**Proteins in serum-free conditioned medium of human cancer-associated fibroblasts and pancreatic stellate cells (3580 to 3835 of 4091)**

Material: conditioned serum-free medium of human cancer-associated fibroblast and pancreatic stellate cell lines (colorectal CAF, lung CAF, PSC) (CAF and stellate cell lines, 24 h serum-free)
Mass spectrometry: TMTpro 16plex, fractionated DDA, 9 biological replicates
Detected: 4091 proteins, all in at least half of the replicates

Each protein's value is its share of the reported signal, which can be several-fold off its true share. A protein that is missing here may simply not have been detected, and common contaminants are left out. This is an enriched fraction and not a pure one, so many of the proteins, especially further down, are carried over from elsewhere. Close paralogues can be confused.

| rank | gene name | protein name | abundance (ppm) | found in | annotated in |
| --- | --- | --- | --- | --- | --- |
| 3580 | MIA2 | Melanoma inhibitory activity protein 2 | 15 | 6/9 | endoplasmic reticulum |
| 3581 | ZC3HC1 | Zinc finger C3HC-type protein 1 | 15 | 6/9 | nucleus |
| 3582 | CD276 | CD276 antigen | 15 | 6/9 | membrane |
| 3583 | ZNHIT6 | Box C/D snoRNA protein 1 | 15 | 9/9 |  |
| 3584 | DDX19B | ATP-dependent RNA helicase DDX19B | 15 | 6/9 | cytoplasm and nucleus |
| 3585 | STARD10 | START domain-containing protein 10 | 15 | 6/9 | cell projection and cilium |
| 3586 | RAB21 | Ras-related protein Rab-21 | 15 | 9/9 | endoplasmic reticulum and Golgi |
| 3587 | RELCH | RAB11-binding protein RELCH | 15 | 9/9 | recycling endosome and Golgi |
| 3588 | CHPF | Chondroitin sulfate synthase 2 | 15 | 6/9 | Golgi and cytoplasm |
| 3589 | RAB3GAP2 | Rab3 GTPase-activating protein non-catalytic subunit | 15 | 6/9 | cytoplasm and endoplasmic reticulum |
| 3590 | UBE4A | Ubiquitin conjugation factor E4 A | 15 | 9/9 | cytoplasm |
| 3591 | PTPRZ1 | Receptor-type tyrosine-protein phosphatase zeta | 15 | 9/9 | cell membrane and secreted |
| 3592 | YTHDF1 | YTH domain-containing family protein 1 | 15 | 9/9 | cytoplasm and p-body |
| 3593 | CDK9 | Cyclin-dependent kinase 9 | 15 | 9/9 | nucleus and cytoplasm |
| 3594 | SHCBP1 | SHC SH2 domain-binding protein 1 | 15 | 9/9 | midbody and cytoplasm |
| 3595 | FAM32A | Protein FAM32A | 15 | 6/9 | nucleus |
| 3596 | DDX54 | ATP-dependent RNA helicase DDX54 | 15 | 9/9 | nucleus and nucleolus |
| 3597 | TATDN3 | Deoxyribonuclease TATDN3 | 15 | 6/9 | nucleus |
| 3598 | YIPF4 | Protein YIPF4 | 15 | 6/9 | Golgi |
| 3599 | ABLIM1 | Actin-binding LIM protein 1 | 15 | 6/9 | cytoplasm and cytoskeleton |
| 3600 | LGALS7 | Galectin-7 | 15 | 6/9 | cytoplasm and nucleus |
| 3601 | OSBPL3 | Oxysterol-binding protein-related protein 3 | 15 | 6/9 | endoplasmic reticulum and cytoplasm |
| 3602 | MIOS | GATOR2 complex protein MIOS | 15 | 9/9 | lysosome |
| 3603 | PYROXD1 | Pyridine nucleotide-disulfide oxidoreductase domain-containing protein 1 | 15 | 6/9 | nucleus and cytoplasm |
| 3604 | CTDP1 | RNA polymerase II subunit A C-terminal domain phosphatase | 15 | 6/9 | nucleus and cytoplasm |
| 3605 | PHLDB1 | Pleckstrin homology-like domain family B member 1 | 15 | 6/9 |  |
| 3606 | ELP2 | Elongator complex protein 2 | 15 | 9/9 | cytoplasm and nucleus |
| 3607 | COMMD1 | COMM domain-containing protein 1 | 15 | 9/9 | nucleus and cytoplasm |
| 3608 | HPF1 | Histone PARylation factor 1 | 15 | 9/9 | chromosome and nucleus |
| 3609 | TRMT61A | tRNA (adenine(58)-N(1))-methyltransferase catalytic subunit TRMT61A | 15 | 9/9 | nucleus |
| 3610 | ACOX1 | Peroxisomal acyl-coenzyme A oxidase 1 | 15 | 6/9 | peroxisome |
| 3611 | NUP43 | Nucleoporin Nup43 | 15 | 6/9 | chromosome and centromere |
| 3612 | VPS33A | Vacuolar protein sorting-associated protein 33A | 15 | 6/9 | cytoplasmic vesicle and late endosome membrane |
| 3613 | POLA1 | DNA polymerase alpha catalytic subunit | 15 | 9/9 | nucleus and cytoplasm |
| 3614 | PRIM2 | DNA primase large subunit | 15 | 9/9 |  |
| 3615 | MTMR2 | Phosphatidylinositol-3,5-bisphosphate 3-phosphatase MTMR2 | 15 | 9/9 | cytoplasm and early endosome membrane |
| 3616 | ABRACL | Costars family protein ABRACL | 15 | 9/9 |  |
| 3617 | CHD1 | Chromodomain-helicase-DNA-binding protein 1 | 15 | 6/9 | nucleus and cytoplasm |
| 3618 | ELMO2 | Engulfment and cell motility protein 2 | 15 | 9/9 | cytoplasm and cytosol |
| 3619 | RIOK2 | Serine/threonine-protein kinase RIO2 | 15 | 6/9 | cytoplasm |
| 3620 | IL13RA1 | Interleukin-13 receptor subunit alpha-1 | 14 | 6/9 | membrane |
| 3621 | PTTG1IP | Pituitary tumor-transforming gene 1 protein-interacting protein | 14 | 9/9 | membrane and cytoplasm |
| 3622 | ZNF330 | Zinc finger protein 330 | 14 | 6/9 | nucleus and nucleolus |
| 3623 | MRPL39 | Large ribosomal subunit protein mL39 | 14 | 9/9 | mitochondrion |
| 3624 | MSRA | Mitochondrial peptide methionine sulfoxide reductase | 14 | 6/9 | mitochondrion and cytoplasm |
| 3625 | HSPA6 | Heat shock 70 kDa protein 6 | 14 | 9/9 |  |
| 3626 | CD40 | Tumor necrosis factor receptor superfamily member 5 | 14 | 9/9 | cell membrane and secreted |
| 3627 | MDN1 | Midasin | 14 | 6/9 | nucleus and nucleolus |
| 3628 | SH3BGRL2 | SH3 domain-binding glutamic acid-rich-like protein 2 | 14 | 9/9 | nucleus |
| 3629 | COX7A2 | Cytochrome c oxidase subunit 7A2, mitochondrial | 14 | 9/9 | mitochondrion |
| 3630 | SLX9 | Ribosome biogenesis protein SLX9 homolog | 14 | 6/9 | nucleus and nucleolus |
| 3631 | MVB12A | Multivesicular body subunit 12A | 14 | 9/9 | cytoplasm and nucleus |
| 3632 | THOC7 | THO complex subunit 7 | 14 | 9/9 | cytoplasm and nucleus |
| 3633 | LYSMD2 | LysM and putative peptidoglycan-binding domain-containing protein 2 | 14 | 6/9 |  |
| 3634 | TFCP2 | Alpha-globin transcription factor CP2 | 14 | 9/9 | nucleus |
| 3635 | ATF2 | Cyclic AMP-dependent transcription factor ATF-2 | 14 | 6/9 | nucleus and cytoplasm |
| 3636 | WAC | WW domain-containing adapter protein with coiled-coil | 14 | 6/9 | nucleus |
| 3637 | CDC40 | Pre-mRNA-processing factor 17 | 14 | 9/9 | nucleus |
| 3638 | CYHR1 | Cysteine and histidine-rich protein 1 | 14 | 9/9 |  |
| 3639 | TJP1 | Tight junction protein 1 | 14 | 6/9 | cell membrane and cell junction |
| 3640 | RSL24D1 | Probable ribosome biogenesis protein RLP24 | 14 | 9/9 | nucleus and nucleolus |
| 3641 | RANBP9 | Ran-binding protein 9 | 14 | 9/9 | cytoplasm and nucleus |
| 3642 | WFS1 | Wolframin | 14 | 9/9 | endoplasmic reticulum and cytoplasmic vesicle |
| 3643 | LARP7 | La-related protein 7 | 14 | 9/9 | nucleus and nucleoplasm |
| 3644 | TST | Thiosulfate sulfurtransferase | 14 | 6/9 | mitochondrion |
| 3645 | STK4 | Serine/threonine-protein kinase 4 | 14 | 6/9 | cytoplasm and nucleus |
| 3646 | LRRC57 | Leucine-rich repeat-containing protein 57 | 14 | 9/9 | membrane |
| 3647 | GNG11 | Guanine nucleotide-binding protein G(I)/G(S)/G(O) subunit gamma-11 | 14 | 6/9 | cell membrane |
| 3648 | SPC25 | Kinetochore protein Spc25 | 14 | 6/9 | nucleus and chromosome |
| 3649 | AURKA | Aurora kinase A | 14 | 6/9 | cytoplasm and cytoskeleton |
| 3650 | DDX3Y | ATP-dependent RNA helicase DDX3Y | 14 | 6/9 | cytoplasm and nucleus |
| 3651 | COMMD6 | COMM domain-containing protein 6 | 14 | 6/9 | nucleus and cytoplasm |
| 3652 | GSK3A | Glycogen synthase kinase-3 alpha | 14 | 9/9 |  |
| 3653 | SP100 | Nuclear autoantigen Sp-100 | 14 | 9/9 | nucleus and pml body |
| 3654 | MAP3K20 | Mitogen-activated protein kinase kinase kinase 20 | 14 | 6/9 | cytoplasm and nucleus |
| 3655 | WDR18 | WD repeat-containing protein 18 | 14 | 6/9 | nucleus and nucleolus |
| 3656 | MED29 | Mediator of RNA polymerase II transcription subunit 29 | 14 | 9/9 | nucleus |
| 3657 | CA13 | Carbonic anhydrase 13 | 14 | 9/9 |  |
| 3658 | GATC | Glutamyl-tRNA(Gln) amidotransferase subunit C, mitochondrial | 14 | 6/9 | mitochondrion |
| 3659 | BCL2L1 | Bcl-2-like protein 1 | 14 | 9/9 | mitochondrion and cytoplasmic vesicle |
| 3660 | SSU72 | RNA polymerase II subunit A C-terminal domain phosphatase SSU72 | 14 | 9/9 | nucleus and cytoplasm |
| 3661 | KCTD12 | BTB/POZ domain-containing protein KCTD12 | 14 | 6/9 | presynaptic cell membrane and postsynaptic cell membrane |
| 3662 | PCYOX1 | Prenylcysteine oxidase 1 | 14 | 9/9 | lysosome |
| 3663 | EIF4E2 | Eukaryotic translation initiation factor 4E type 2 | 14 | 9/9 | cytoplasm and p-body |
| 3664 | RPF2 | Ribosome production factor 2 homolog | 14 | 6/9 | nucleus and nucleolus |
| 3665 | ARFGEF1 | Brefeldin A-inhibited guanine nucleotide-exchange protein 1 | 14 | 6/9 | cytoplasm and perinuclear region |
| 3666 | ANKRD50 | Ankyrin repeat domain-containing protein 50 | 13 | 9/9 | endosome |
| 3667 | EIF2D | Eukaryotic translation initiation factor 2D | 13 | 9/9 | cytoplasm |
| 3668 | GLMN | Glomulin | 13 | 6/9 |  |
| 3669 | GABARAP | Gamma-aminobutyric acid receptor-associated protein | 13 | 9/9 | cytoplasmic vesicle and autophagosome membrane |
| 3670 | TBC1D23 | TBC1 domain family member 23 | 13 | 6/9 | Golgi and cytoplasmic vesicle |
| 3671 | PAXX | Protein PAXX | 13 | 6/9 | nucleus and chromosome |
| 3672 | ALKBH5 | RNA demethylase ALKBH5 | 13 | 9/9 | nucleus |
| 3673 | MDP1 | Magnesium-dependent phosphatase 1 | 13 | 9/9 |  |
| 3674 | ARFGEF2 | Brefeldin A-inhibited guanine nucleotide-exchange protein 2 | 13 | 9/9 | cytoplasm and membrane |
| 3675 | PPIL2 | RING-type E3 ubiquitin-protein ligase PPIL2 | 13 | 6/9 | nucleus |
| 3676 | C19orf25 | UPF0449 protein C19orf25 | 13 | 9/9 |  |
| 3677 | SMAP2 | Stromal membrane-associated protein 2 | 13 | 6/9 | cytoplasm |
| 3678 | ATG4B | Cysteine protease ATG4B | 13 | 9/9 | cytoplasm and cytosol |
| 3679 | DDX50 | ATP-dependent RNA helicase DDX50 | 13 | 6/9 | nucleus and nucleolus |
| 3680 | REXO4 | RNA exonuclease 4 | 13 | 6/9 | nucleus and nucleolus |
| 3681 | CRMP1 | Dihydropyrimidinase-related protein 1 | 13 | 6/9 | cytoplasm and cytoskeleton |
| 3682 | LYPD3 | Ly6/PLAUR domain-containing protein 3 | 13 | 9/9 | cell membrane |
| 3683 | KIF5C | Kinesin heavy chain isoform 5C | 13 | 9/9 | cytoplasm and cytoskeleton |
| 3684 | KCMF1 | E3 ubiquitin-protein ligase KCMF1 | 13 | 9/9 | cytoplasm and late endosome |
| 3685 | GALNT6 | Polypeptide N-acetylgalactosaminyltransferase 6 | 13 | 6/9 | Golgi |
| 3686 | PCM1 | Pericentriolar material 1 protein | 13 | 6/9 | cytoplasm and cytoskeleton |
| 3687 | RTN4R | Reticulon-4 receptor | 13 | 9/9 | cell membrane and membrane raft |
| 3688 | ASCC2 | Activating signal cointegrator 1 complex subunit 2 | 13 | 9/9 | nucleus |
| 3689 | BMP5 | Bone morphogenetic protein 5 | 13 | 6/9 | secreted |
| 3690 | UBE2G1 | Ubiquitin-conjugating enzyme E2 G1 | 13 | 9/9 |  |
| 3691 | MIER1 | Mesoderm induction early response protein 1 | 13 | 9/9 | nucleus and cytoplasm |
| 3692 | SCARB1 | Scavenger receptor class B member 1 | 13 | 6/9 | cell membrane and membrane |
| 3693 | SPRYD4 | SPRY domain-containing protein 4 | 13 | 6/9 |  |
| 3694 | EFL1 | Elongation factor-like GTPase 1 | 13 | 9/9 |  |
| 3695 | TXNRD3 | Thioredoxin reductase 3 | 13 | 9/9 | cytoplasm and nucleus |
| 3696 | BAZ1B | Tyrosine-protein kinase BAZ1B | 13 | 9/9 | nucleus |
| 3697 | CWC22 | Pre-mRNA-splicing factor CWC22 homolog | 13 | 9/9 | nucleus |
| 3698 | MBP | Myelin basic protein | 13 | 9/9 | myelin membrane and nucleus |
| 3699 | GPNMB | Transmembrane glycoprotein NMB | 13 | 6/9 | cell membrane and melanosome membrane |
| 3700 | PWP2 | Periodic tryptophan protein 2 homolog | 13 | 9/9 | nucleus and nucleolus |
| 3701 | BSDC1 | BSD domain-containing protein 1 | 13 | 9/9 |  |
| 3702 | HMMR | Hyaluronan mediated motility receptor | 13 | 6/9 | cell surface and cytoplasm |
| 3703 | H2AC21 | Histone H2A type 2-B | 13 | 9/9 | nucleus and chromosome |
| 3704 | CSTF2T | Cleavage stimulation factor subunit 2 tau variant | 13 | 6/9 | nucleus |
| 3705 | ACTB | Actin, cytoplasmic 1 | 13 | 9/9 | cytoplasm and cytoskeleton |
| 3706 | C4A | Complement C4-A | 13 | 9/9 | secreted and synapse |
| 3707 | RAC2 | Ras-related C3 botulinum toxin substrate 2 | 13 | 6/9 | cytoplasm |
| 3708 | RSBN1L | Lysine-specific demethylase RSBN1L | 13 | 6/9 | nucleus |
| 3709 | KNOP1 | Lysine-rich nucleolar protein 1 | 13 | 9/9 | nucleus and nucleolus |
| 3710 | TRMT5 | tRNA (guanine(37)-N(1))-methyltransferase | 13 | 6/9 | mitochondrion and nucleus |
| 3711 | STX3 | Syntaxin-3 | 13 | 9/9 | apical cell membrane and nucleus |
| 3712 | ACAA1 | 3-ketoacyl-CoA thiolase, peroxisomal | 13 | 9/9 | peroxisome |
| 3713 | STRBP | Spermatid perinuclear RNA-binding protein | 13 | 6/9 | cytoplasm |
| 3714 | COL4A6 | Collagen alpha-6(IV) chain | 13 | 6/9 | secreted and extracellular space |
| 3715 | TXNL4B | Thioredoxin-like protein 4B | 13 | 6/9 | nucleus |
| 3716 | MX1 | Interferon-induced GTP-binding protein Mx1 | 13 | 9/9 | cytoplasm and endoplasmic reticulum |
| 3717 | SETD7 | Histone-lysine N-methyltransferase SETD7 | 13 | 9/9 | nucleus and chromosome |
| 3718 | HTT | Huntingtin | 13 | 6/9 | cytoplasm and nucleus |
| 3719 | MAEA | E3 ubiquitin-protein transferase MAEA | 13 | 6/9 | cytoplasm and nucleus |
| 3720 | BCL9L | B-cell CLL/lymphoma 9-like protein | 12 | 6/9 | nucleus |
| 3721 | TRIM33 | E3 ubiquitin-protein ligase TRIM33 | 12 | 9/9 | nucleus |
| 3722 | TTC38 | Tetratricopeptide repeat protein 38 | 12 | 6/9 |  |
| 3723 | APPL2 | DCC-interacting protein 13-beta | 12 | 9/9 | early endosome membrane and nucleus |
| 3724 | NOC4L | Nucleolar complex protein 4 homolog | 12 | 9/9 | nucleus and nucleolus |
| 3725 | THOC5 | THO complex subunit 5 | 12 | 6/9 | nucleus and cytoplasm |
| 3726 | AKAP8L | A-kinase anchor protein 8-like | 12 | 9/9 | nucleus and pml body |
| 3727 | TMED9 | Transmembrane emp24 domain-containing protein 9 | 12 | 6/9 | endoplasmic reticulum and Golgi |
| 3728 | UQCRB | Cytochrome b-c1 complex subunit 7 | 12 | 9/9 | mitochondrion |
| 3729 | CTNNA2 | Catenin alpha-2 | 12 | 9/9 | cell membrane and cytoplasm |
| 3730 | PAXBP1 | PAX3- and PAX7-binding protein 1 | 12 | 9/9 | nucleus |
| 3731 | TBCE | Tubulin-specific chaperone E | 12 | 9/9 | cytoplasm and cytoskeleton |
| 3732 | VIL1 | Villin-1 | 12 | 9/9 | cytoplasm and cytoskeleton |
| 3733 | BBLN | Bublin coiled-coil protein | 12 | 9/9 | cell junction and cytoplasm |
| 3734 | IL27RA | Interleukin-27 receptor subunit alpha | 12 | 9/9 | membrane |
| 3735 | STK3 | Serine/threonine-protein kinase 3 | 12 | 9/9 | cytoplasm and nucleus |
| 3736 | NCK2 | Cytoplasmic protein NCK2 | 12 | 6/9 | cytoplasm and endoplasmic reticulum |
| 3737 | DMAP1 | DNA methyltransferase 1-associated protein 1 | 12 | 9/9 | nucleus and cytoplasm |
| 3738 | RUFY1 | RUN and FYVE domain-containing protein 1 | 12 | 9/9 | early endosome membrane |
| 3739 | ADAMTSL2 | ADAMTS-like protein 2 | 12 | 6/9 | secreted |
| 3740 | AGO1 | Protein argonaute-1 | 12 | 9/9 | cytoplasm and p-body |
| 3741 | NUP205 | Nuclear pore complex protein Nup205 | 12 | 9/9 | nucleus and nuclear pore complex |
| 3742 | COPS9 | COP9 signalosome complex subunit 9 | 12 | 9/9 | nucleus and cytoplasm |
| 3743 | SLC7A6OS | Probable RNA polymerase II nuclear localization protein SLC7A6OS | 12 | 9/9 | cytoplasm and nucleus |
| 3744 | MON2 | Protein MON2 homolog | 12 | 9/9 | early endosome membrane |
| 3745 | TAF7 | Transcription initiation factor TFIID subunit 7 | 12 | 9/9 | nucleus |
| 3746 | SLC39A14 | Metal cation symporter ZIP14 | 12 | 9/9 | cell membrane and apical cell membrane |
| 3747 | KIF5A | Kinesin heavy chain isoform 5A | 12 | 6/9 | cytoplasm and perinuclear region |
| 3748 | RPL36AL | Ribosomal protein eL42-like | 12 | 6/9 | cytoplasm |
| 3749 | ST3GAL4 | CMP-N-acetylneuraminate-beta-galactosamide-alpha-2,3-sialyltransferase 4 | 12 | 6/9 | Golgi and secreted |
| 3750 | NPY | Pro-neuropeptide Y | 12 | 9/9 | secreted and cytoplasmic vesicle |
| 3751 | FN1 | Fibronectin | 12 | 9/9 | secreted and extracellular space |
| 3752 | CHST11 | Carbohydrate sulfotransferase 11 | 12 | 9/9 | Golgi |
| 3753 | CHP1 | Calcineurin B homologous protein 1 | 12 | 6/9 | nucleus and cytoplasm |
| 3754 | GABPA | GA-binding protein alpha chain | 12 | 6/9 | nucleus |
| 3755 | ACP6 | Lysophosphatidic acid phosphatase type 6 | 12 | 9/9 | mitochondrion |
| 3756 | RHOC | Rho-related GTP-binding protein RhoC | 12 | 9/9 | cell membrane and cleavage furrow |
| 3757 | H2BC26 | Histone H2B type 3-B | 12 | 9/9 | nucleus and chromosome |
| 3758 | TBL2 | Transducin beta-like protein 2 | 12 | 6/9 |  |
| 3759 | ZZEF1 | Zinc finger ZZ-type and EF-hand domain-containing protein 1 | 12 | 6/9 |  |
| 3760 | PPAN | Suppressor of SWI4 1 homolog | 12 | 9/9 | nucleus and nucleolus |
| 3761 | PPP1R10 | Serine/threonine-protein phosphatase 1 regulatory subunit 10 | 12 | 9/9 | nucleus and chromosome |
| 3762 | MED14 | Mediator of RNA polymerase II transcription subunit 14 | 12 | 6/9 | nucleus |
| 3763 | ABI2 | Abl interactor 2 | 12 | 6/9 | cytoplasm and nucleus |
| 3764 | MB21D2 | Nucleotidyltransferase MB21D2 | 12 | 9/9 |  |
| 3765 | AP1S2 | AP-1 complex subunit sigma-2 | 12 | 9/9 | Golgi and cytoplasmic vesicle membrane |
| 3766 | P3H4 | Endoplasmic reticulum protein SC65 | 12 | 6/9 | endoplasmic reticulum |
| 3767 | NAA30 | N-alpha-acetyltransferase 30 | 12 | 6/9 | cytoplasm and nucleus |
| 3768 | LEMD2 | LEM domain-containing protein 2 | 12 | 6/9 | nucleus and cytoplasm |
| 3769 | LRATD2 | Protein LRATD2 | 11 | 9/9 |  |
| 3770 | NUBP1 | Cytosolic Fe-S cluster assembly factor NUBP1 | 11 | 6/9 | cytoplasm and nucleus |
| 3771 | ICAM5 | Intercellular adhesion molecule 5 | 11 | 9/9 | membrane |
| 3772 | RTN3 | Reticulon-3 | 11 | 6/9 | endoplasmic reticulum and Golgi |
| 3773 | NUP58 | Nucleoporin p58/p45 | 11 | 6/9 | nucleus and nuclear pore complex |
| 3774 | NFIC | Nuclear factor 1 C-type | 11 | 6/9 | nucleus |
| 3775 | CHRAC1 | Chromatin accessibility complex protein 1 | 11 | 9/9 | nucleus |
| 3776 | ASPSCR1 | Tether containing UBX domain for GLUT4 | 11 | 6/9 | endomembrane system and endoplasmic reticulum |
| 3777 | MNAT1 | CDK-activating kinase assembly factor MAT1 | 11 | 9/9 | nucleus |
| 3778 | ERCC3 | General transcription and DNA repair factor IIH helicase/translocase subunit XPB | 11 | 6/9 | nucleus |
| 3779 | AKT1 | RAC-alpha serine/threonine-protein kinase | 11 | 6/9 | cytoplasm and nucleus |
| 3780 | GCNT3 | Beta-1,3-galactosyl-O-glycosyl-glycoprotein beta-1,6-N-acetylglucosaminyltransferase 3 | 11 | 6/9 | Golgi |
| 3781 | PTPRD | Receptor-type tyrosine-protein phosphatase delta | 11 | 6/9 | membrane |
| 3782 | NSDHL | Sterol-4-alpha-carboxylate 3-dehydrogenase, decarboxylating | 11 | 6/9 | endoplasmic reticulum and lipid droplet |
| 3783 | GINS2 | DNA replication complex GINS protein PSF2 | 11 | 9/9 | nucleus and chromosome |
| 3784 | LIN9 | Protein lin-9 homolog | 11 | 6/9 | nucleus and nucleoplasm |
| 3785 | DNAJC1 | DnaJ homolog subfamily C member 1 | 11 | 9/9 | endoplasmic reticulum and nucleus |
| 3786 | PRKAR1B | cAMP-dependent protein kinase type I-beta regulatory subunit | 11 | 9/9 | cell membrane |
| 3787 | NMNAT1 | Nicotinamide/nicotinic acid mononucleotide adenylyltransferase 1 | 11 | 9/9 | nucleus |
| 3788 | TRIP11 | Thyroid receptor-interacting protein 11 | 11 | 6/9 | Golgi and cytoplasm |
| 3789 | PAAF1 | Proteasomal ATPase-associated factor 1 | 11 | 9/9 |  |
| 3790 | VPS4A | Vacuolar protein sorting-associated protein 4A | 11 | 6/9 | late endosome membrane and midbody |
| 3791 | MAP7 | Ensconsin | 11 | 6/9 | cytoplasm and perinuclear region |
| 3792 | ATG7 | Ubiquitin-like modifier-activating enzyme ATG7 | 11 | 9/9 | cytoplasm and preautophagosomal structure |
| 3793 | SYNJ2BP | Synaptojanin-2-binding protein | 11 | 9/9 | mitochondrion |
| 3794 | UBE3C | Ubiquitin-protein ligase E3C | 11 | 6/9 |  |
| 3795 | NAF1 | H/ACA ribonucleoprotein complex non-core subunit NAF1 | 11 | 9/9 | cytoplasm and nucleus |
| 3796 | DDX41 | Probable ATP-dependent RNA helicase DDX41 | 11 | 9/9 | nucleus and cytoplasm |
| 3797 | RNASEH2B | Ribonuclease H2 subunit B | 11 | 9/9 | nucleus |
| 3798 | IDH3A | Isocitrate dehydrogenase [NAD] subunit alpha, mitochondrial | 11 | 6/9 | mitochondrion |
| 3799 | SEC14L2 | SEC14-like protein 2 | 11 | 6/9 | cytoplasm and nucleus |
| 3800 | COG5 | Conserved oligomeric Golgi complex subunit 5 | 11 | 6/9 | cytoplasm and cytosol |
| 3801 | NAXD | ATP-dependent (S)-NAD(P)H-hydrate dehydratase | 11 | 6/9 | mitochondrion |
| 3802 | REPS1 | RalBP1-associated Eps domain-containing protein 1 | 11 | 6/9 | membrane and clathrin-coated pit |
| 3803 | SHOC2 | Leucine-rich repeat protein SHOC-2 | 11 | 6/9 | cytoplasm and nucleus |
| 3804 | HACD3 | Very-long-chain (3R)-3-hydroxyacyl-CoA dehydratase 3 | 11 | 9/9 | endoplasmic reticulum |
| 3805 | FUT8 | Alpha-(1,6)-fucosyltransferase | 11 | 6/9 | Golgi |
| 3806 | ANAPC1 | Anaphase-promoting complex subunit 1 | 11 | 6/9 |  |
| 3807 | OXSM | 3-oxoacyl-[acyl-carrier-protein] synthase, mitochondrial | 11 | 6/9 | mitochondrion |
| 3808 | NUF2 | Kinetochore protein Nuf2 | 11 | 9/9 | nucleus and chromosome |
| 3809 | VWA5A | von Willebrand factor A domain-containing protein 5A | 11 | 6/9 |  |
| 3810 | EPB41 | Protein 4.1 | 11 | 9/9 | cytoplasm and cytoskeleton |
| 3811 | SYNCRIP | Heterogeneous nuclear ribonucleoprotein Q | 11 | 9/9 | cytoplasm and microsome |
| 3812 | ANKRD17 | Ankyrin repeat domain-containing protein 17 | 11 | 6/9 | cytoplasm and nucleus |
| 3813 | ZBTB7A | Zinc finger and BTB domain-containing protein 7A | 11 | 6/9 | nucleus |
| 3814 | NONO | Non-POU domain-containing octamer-binding protein | 11 | 9/9 | nucleus and nucleolus |
| 3815 | CNOT10 | CCR4-NOT transcription complex subunit 10 | 10 | 9/9 | cytoplasm and nucleus |
| 3816 | POTEJ | POTE ankyrin domain family member J | 10 | 6/9 |  |
| 3817 | MGMT | Methylated-DNA--protein-cysteine methyltransferase | 10 | 9/9 | nucleus |
| 3818 | UBE2L5 | Ubiquitin-conjugating enzyme E2 L5 | 10 | 9/9 |  |
| 3819 | DUSP12 | Dual specificity protein phosphatase 12 | 10 | 6/9 | nucleus and cytoplasm |
| 3820 | MEA1 | Male-enhanced antigen 1 | 10 | 8/9 |  |
| 3821 | SNX8 | Sorting nexin-8 | 10 | 9/9 | early endosome membrane |
| 3822 | RBM4 | RNA-binding protein 4 | 10 | 6/9 | nucleus and nucleolus |
| 3823 | SYNRG | Synergin gamma | 10 | 6/9 | cytoplasm and Golgi |
| 3824 | BRD9 | Bromodomain-containing protein 9 | 10 | 6/9 | nucleus |
| 3825 | PGAM1 | Phosphoglycerate mutase 1 | 10 | 9/9 |  |
| 3826 | TM9SF1 | Transmembrane 9 superfamily member 1 | 10 | 6/9 | lysosome and cytoplasmic vesicle |
| 3827 | FIS1 | Mitochondrial fission 1 protein | 10 | 9/9 | mitochondrion and peroxisome |
| 3828 | SPECC1 | Cytospin-B | 10 | 6/9 | nucleus and membrane |
| 3829 | NSA2 | Ribosome biogenesis protein NSA2 homolog | 10 | 6/9 | nucleus and nucleolus |
| 3830 | ACAP2 | Arf-GAP with coiled-coil, ANK repeat and PH domain-containing protein 2 | 10 | 9/9 | cell membrane and endosome membrane |
| 3831 | NPR3 | Atrial natriuretic peptide receptor 3 | 10 | 6/9 | cell membrane |
| 3832 | ZFYVE19 | Abscission/NoCut checkpoint regulator | 10 | 6/9 | cytoplasm and cytoskeleton |
| 3833 | POLR2M | DNA-directed RNA polymerase II subunit GRINL1A, isoforms 4/5 | 10 | 9/9 |  |
| 3834 | GALNTL6 | Polypeptide N-acetylgalactosaminyltransferase-like 6 | 10 | 6/9 | Golgi |
| 3835 | CYC1 | Cytochrome c1, heme protein, mitochondrial | 10 | 6/9 | mitochondrion |